Macaca mulatta POSTN, Periostin

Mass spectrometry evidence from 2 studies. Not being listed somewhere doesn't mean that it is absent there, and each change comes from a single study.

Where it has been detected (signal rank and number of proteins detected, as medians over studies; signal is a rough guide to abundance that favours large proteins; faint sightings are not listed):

- skin of back  #120 of 5300 (1 study)
- facial skin  #160 of 3400 (1 study)
- lung  #220 of 6200 (1 study)
- ileocecum  #310 of 5300 (1 study)
- cecum  #370 of 6500 (1 study)
- aortic arch  #370 of 4800 (1 study)
- fallopian tube  #440 of 6400 (1 study)
- stomach  #510 of 6600 (1 study)
- femoral artery  #670 of 3500 (1 study)
- uterus  #1000 of 4800 (1 study)
- carotid artery  #1100 of 4500 (1 study)
- pituitary gland  #1400 of 7200 (1 study)
- duodenum  #1400 of 5900 (1 study)
- spleen  #1900 of 6400 (1 study)
- femoral vein  #1600 of 3300 (1 study)
- thyroid gland  #2100 of 5000 (1 study)
- thymus  #2700 of 6800 (1 study)
- ovary  #2700 of 4400 (1 study)
- adrenal gland  #4200 of 7100 (1 study)

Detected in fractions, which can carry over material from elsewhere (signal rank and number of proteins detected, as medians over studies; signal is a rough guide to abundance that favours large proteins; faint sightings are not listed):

- amniotic fluid, depleted of abundant proteins  #43 of 1300 (1 study)

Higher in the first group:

- gestation day 135 vs day 85 — albumin-depleted amniotic fluid from pregnant rhesus macaques — 1.5× (n=7)